## JNM1 (Nuclear migration protein JNM1), Saccharomyces cerevisiae

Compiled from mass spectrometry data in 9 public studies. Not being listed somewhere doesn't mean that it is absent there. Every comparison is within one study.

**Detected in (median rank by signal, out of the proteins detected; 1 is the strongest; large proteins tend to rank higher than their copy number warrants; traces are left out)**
• cultured cells — no. 2000 of 4000 (8 studies, middle half 1600 to 2500)

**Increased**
• Saccharomyces cerevisiae anchor-away strain cells | 42 °C for 30 min vs 25 °C, control strain | quantified only in Control 42C (n=3)
• Saccharomyces cerevisiae anchor-away strain cells | 42 °C for 30 min vs 25 °C, Hsf1-depleted Msn2/4-deleted cells | quantified only in Mutant 42C (n=3)

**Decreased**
• Saccharomyces cerevisiae cells | 37 °C for 60 min vs 25 °C, Hsf1-depleted Msn2/4-deleted cells | 1.8-fold (n=3)